**Dishevelled associated activator of morphosis 2 (DAAM2), Sus scrofa**

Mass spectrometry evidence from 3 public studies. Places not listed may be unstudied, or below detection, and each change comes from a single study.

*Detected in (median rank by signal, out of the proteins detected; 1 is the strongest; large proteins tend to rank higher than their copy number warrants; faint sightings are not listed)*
  caudate nucleus: no. 1700 of 5100 (1 study)
  glomerulus: no. 930 of 1400 (1 study)
  lung: no. 3100 of 6100 (1 study)